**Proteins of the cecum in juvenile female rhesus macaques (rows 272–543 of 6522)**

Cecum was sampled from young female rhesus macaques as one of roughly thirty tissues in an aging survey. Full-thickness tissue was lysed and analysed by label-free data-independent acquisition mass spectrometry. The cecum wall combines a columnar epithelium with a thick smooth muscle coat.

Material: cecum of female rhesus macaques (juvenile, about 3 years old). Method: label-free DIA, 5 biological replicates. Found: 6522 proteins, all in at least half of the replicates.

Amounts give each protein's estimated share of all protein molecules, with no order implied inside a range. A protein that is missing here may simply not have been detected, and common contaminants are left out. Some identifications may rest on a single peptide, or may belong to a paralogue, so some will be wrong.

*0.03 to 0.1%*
A0A1D5QBY1; A0A1D5QE93 (VWFD domain-containing protein); A0A1D5QN55; A0A1D5QNS3; A0A1D5QS65; A0A1D5QW32; A0A1D5R005; A0A1D5R456; A0A1D5RDJ3; A0A1D5RJF7; ALDH1L1 (10-formyltetrahydrofolate dehydrogenase); ANXA1 (Annexin); ANXA11 (Annexin); ATP5F1C (ATP synthase subunit gamma); CDC42 (Cell division control protein 42 homolog); DDOST (Dolichyl-diphosphooligosaccharide--protein glycosyltransferase 48 kDa subunit).
EGK_10489 (Cytochrome c oxidase subunit 6B1); EGK_12957 (Peptidase S1 domain-containing protein); EGK_14701 (RNA helicase); ELOA (Large ribosomal subunit protein uL5); F6TSQ5; F6WA43 (Uncharacterized protein); F6WTT7; F6ZCC4; H2AZ1 (Histone H2A); HADH (Hydroxyacyl-coenzyme A dehydrogenase, mitochondrial); HNRNPDL (Heterogeneous nuclear ribonucleoprotein D-like); HNRNPU (Heterogeneous nuclear ribonucleoprotein U); KATNAL2 (Katanin p60 ATPase-containing subunit A-like 2); LAP3 (Cytosol aminopeptidase); MACROH2A1 (MacroH2A.1 histone); NID1 (Nidogen-1).
PALLD (Palladin); PCBP2 (Poly(rC) binding protein 2); PLEC (Plectin); PPM1J (Protein phosphatase, Mg2+/Mn2+ dependent 1J); RAC1 (small monomeric GTPase); RPL30 (Large ribosomal subunit protein eL30); RPS13 (Small ribosomal subunit protein uS15); SLC25A4 (ADP/ATP translocase); SYNRG (Synergin gamma); THY1 (Thy-1 membrane glycoprotein); TXNDC5 (Thioredoxin domain-containing protein 5); UGDH (UDP-glucose 6-dehydrogenase).

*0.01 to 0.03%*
A0A1D5Q0H4; A0A1D5Q473; A0A1D5Q5N1; A0A1D5Q5N4; A0A1D5Q6B5; A0A1D5Q6M3; A0A1D5Q901; A0A1D5Q9J1; A0A1D5QBY3; A0A1D5QF56; A0A1D5QGS0; A0A1D5QIR6; A0A1D5QJJ6.
A0A1D5QNX0 (Small ribosomal subunit protein eS17); A0A1D5QP73; A0A1D5QQ23; A0A1D5QT60; A0A1D5QTR4 (High mobility group protein B3); A0A1D5QW22; A0A1D5QWN7; A0A1D5QX99; A0A1D5QYM6; A0A1D5R1N5; A0A1D5R289; A0A1D5R3X8; A0A1D5R7T7.
A0A1D5R7W5; A0A1D5R999; A0A1D5RA11; A0A1D5RD06; A0A1D5REY6; A0A1D5RIK8; A0A1D5RKT6; A0A1I7Q478; A2M (Alpha-2-macroglobulin); ACADS (Short-chain specific acyl-CoA dehydrogenase, mitochondrial); ACAT1 (Acetyl-CoA acetyltransferase, mitochondrial); ACO2 (Aconitate hydratase, mitochondrial); ACTA1 (Actin, cytoplasmic 1).
ACTR3 (Actin-related protein 3); ADH5 (S-(hydroxymethyl)glutathione dehydrogenase); AKR1B1 (aldose reductase); AKR1C1 (Aldo-keto reductase family 1 member C1); ANP32A (Acidic leucine-rich nuclear phosphoprotein 32 family member); ANXA4 (Annexin); APOA2 (Apolipoprotein A-II); ARPC2 (Arp2/3 complex 34 kDa subunit); ARPC3 (Actin-related protein 2/3 complex subunit 3); ARPC5 (Actin-related protein 2/3 complex subunit 5); ASPN (Asporin); ATP5E (ATP synthase F1 subunit epsilon); ATP5MF (Pentatricopeptide repeat-containing protein 1, mitochondrial).
BGN (Biglycan); BLVRB (Flavin reductase (NADPH)); C10orf116 (Adipose specific 2); CA2 (Carbonic anhydrase); CAPN1 (Calpain-1 catalytic subunit); CAT (Catalase); CAV1 (Caveolin-1); CBR1 (Carbonyl reductase (NADPH)); CCT4 (T-complex protein 1 subunit delta); CCT7 (T-complex protein 1 subunit eta); CDO1 (Cysteine dioxygenase); CES1 (Carboxylic ester hydrolase); CFL2 (Cofilin-2).
CORO1B (Coronin); CORO1C (Coronin); COTL1 (Coactosin-like protein); COX6C (Cytochrome c oxidase subunit 6C); CSTB (Cystatin-B); DECR1 (2,4-dienoyl-CoA reductase [(3E)-enoyl-CoA-producing], mitochondrial); DLD (Dihydrolipoyl dehydrogenase); DLST (Dihydrolipoyllysine-residue succinyltransferase component of 2-oxoglutarate dehydrogenase complex, mitochondrial); DYNC1H1 (Cytoplasmic dynein 1 heavy chain 1); EGK_03116 (NADH-cytochrome b5 reductase); EGK_04889 (Nucleolin); EGK_05841 (VWFD domain-containing protein); EGK_06100 (Scaffold-attachment factor A2).
EGK_10043 (small monomeric GTPase); EGK_13111 (Adenine phosphoribosyltransferase); EGK_17210 (Heterogeneous nuclear ribonucleoprotein A/B); EGK_18628 (Ig-like domain-containing protein); EGK_19634 (PDZ domain-containing protein 5C); EGK_19637 (Growth/differentiation factor 10); EGK_21311 (Thymosin beta-4); EIF5A (Eukaryotic translation initiation factor 5A); EMILIN1 (EMILIN-1); ERP29 (Endoplasmic reticulum resident protein 29); ESD (S-formylglutathione hydrolase); ETFA (Electron transfer flavoprotein subunit alpha); ETHE1 (Persulfide dioxygenase ETHE1, mitochondrial).
F6QQP0 (Ig-like domain-containing protein); F6T0E0; F6VSH3; F6YW79; F7B4B7; F7BSH9; F7C7H6; F7D7L3 (Ig-like domain-containing protein); F7EU16; F7G304; F7G580; F7GFE1; F7GZQ3.
F7H1H7; F7HE56; F7HH64; F7HJ40; F7HQD3; F7HUG3; FAU (FAU ubiquitin like and ribosomal protein S30 fusion); FBLL1 (Fibrillarin like 1); FERMT2 (Fermitin family homolog 2 isoform 2); FGB (Fibrinogen beta chain); FUCA1 (Tissue alpha-L-fucosidase); G7MS41; G7NCJ8.
GC (Vitamin D-binding protein); GDI2 (Rab GDP dissociation inhibitor); GLUD1 (Glutamate dehydrogenase 1, mitochondrial); GNA13 (G protein subunit alpha 13); GNAI2 (Guanine nucleotide-binding protein G(i) subunit alpha-2); GNB2 (Guanine nucleotide-binding protein G(I)/G(S)/G(T) subunit beta-2); GOT2 (Aspartate aminotransferase); GPI (Glucose-6-phosphate isomerase); GPNMB (Transmembrane glycoprotein NMB); GSTM2 (Glutathione S-transferase); GSTO1 (Glutathione S-transferase omega); HADHA (Trifunctional enzyme subunit alpha, mitochondrial); HEXB (Beta-hexosaminidase).
HIST1H4H (Histone H4); HNRNPD (Heterogeneous nuclear ribonucleoprotein D0); HNRNPM (Heterogeneous nuclear ribonucleoprotein M); HPX (Hemopexin); HRG (Histidine-rich glycoprotein); HSD11B2 (11-beta-hydroxysteroid dehydrogenase type 2); HSPA2 (Heat shock-related 70 kDa protein 2); I2CTI4; ILF2 (Interleukin enhancer-binding factor 2); ILK (Scaffold protein ILK); ITGA1 (Integrin alpha-1); ITGA5 (Integrin alpha-5); LAMA4 (Laminin subunit alpha-4).
LASP1 (LIM and SH3 domain protein 1); LMNB1 (Lamin B1); LMNB2 (Lamin-B2); LMOD1 (Leiomodin-1); LOC115945174 (Histone H3); LOC706087 (40S ribosomal protein S12); LOC720791 (Ribonuclease inhibitor); Mamu-DRA1 (MHC class II antigen); MAOA (Amine oxidase); MAP4 (Microtubule-associated protein); MARCHF5 (E3 ubiquitin-protein ligase MARCHF5); MCAM (Cell surface glycoprotein MUC18); MGST2 (Microsomal glutathione S-transferase 2).
MSN (Moesin); MTM1 (Myotubularin); MYADM (Myeloid-associated differentiation marker); MYH14 (Myosin heavy chain 14); MYO1C (Unconventional myosin-Ic); NACA (Nascent polypeptide associated complex subunit alpha); NDUFS1 (NADH-ubiquinone oxidoreductase 75 kDa subunit, mitochondrial); NQO1 (NAD(P)H dehydrogenase [quinone] 1); PGD (6-phosphogluconate dehydrogenase, decarboxylating); POSTN (Periostin); PPA1 (Inorganic pyrophosphatase); PPP1CA (Serine/threonine-protein phosphatase); PYCR3 (Elongation factor 1-delta).
PYGB (Alpha-1,4 glucan phosphorylase); PYGM (Alpha-1,4 glucan phosphorylase); RAB7A (Ras-related protein Rab-7a); RHOA (Ras homolog family member A); RNASE3 (Eosinophil cationic protein); RPL14 (Large ribosomal subunit protein eL14); RPL27 (60S ribosomal protein L27); RPL29 (60S ribosomal protein L29); RPL3 (60S ribosomal protein L3); RPL32 (Ribosomal protein L32); RPL38 (Large ribosomal subunit protein eL38); RPL4 (Large ribosomal subunit protein uL4); RPL5 (Large ribosomal subunit protein uL18).
RPL6 (60S ribosomal protein L6); RPL7 (Large ribosomal subunit protein uL30); RPL7A (60S ribosomal protein L7a); RPS14 (Small ribosomal subunit protein uS11); RPS19 (Small ribosomal subunit protein eS19); RPS2 (Small ribosomal subunit protein uS5); SAMHD1 (Deoxynucleoside triphosphate triphosphohydrolase SAMHD1); SDHA (Succinate dehydrogenase [ubiquinone] flavoprotein subunit, mitochondrial); SERPINH1 (Serpin H1); SFPQ (Splicing factor proline and glutamine rich); SKP1 (Serine/threonine-protein phosphatase); SLC25A6 (ADP/ATP translocase); SLC43A3 (Solute carrier family 43 member 3).
SLMAP (Sarcolemmal membrane-associated protein); SND1 (Staphylococcal nuclease domain-containing protein); SNRPD3 (Small nuclear ribonucleoprotein Sm D3); SOD2 (Superoxide dismutase [Mn], mitochondrial); SOD3 (Superoxide dismutase [Cu-Zn]); SORBS2 (Sorbin and SH3 domain containing 2); ST13 (ST13 Hsp70 interacting protein); STOML3 (Stomatin like 3); SUCLG1 (Succinate--CoA ligase [ADP/GDP-forming] subunit alpha, mitochondrial); SUCLG2 (Succinate--CoA ligase [GDP-forming] subunit beta, mitochondrial); TACC2 (Transforming acidic coiled-coil containing protein 2); TCP1 (T-complex protein 1 subunit alpha); TES (Testin).
TGFB1I1 (Transforming growth factor beta-1-induced transcript 1 protein); TLN2 (Talin 2); TMPO (Thymopoietin); TNS1 (Tensin 1); TST (Sulfurtransferase); TTR (Transthyretin); TUBA1B (Tubulin alpha chain); TUFM (Elongation factor Tu); UBA1 (Ubiquitin-like modifier-activating enzyme 1); UGT1A1 (glucuronosyltransferase); UQCRC2 (Ubiquinol-cytochrome c reductase core protein II); UQCRQ (Cytochrome b-c1 complex subunit 8); VDAC3 (Non-selective voltage-gated ion channel VDAC3).
XAB2 (Pre-mRNA-splicing factor SYF1); XRCC6 (X-ray repair cross-complementing protein 6); YWHAB (14-3-3 protein beta/alpha); YWHAE (14-3-3 protein epsilon); YWHAG (14-3-3 protein gamma); ZNHIT6 (Box C/D snoRNA protein 1); ZYX (Zyxin).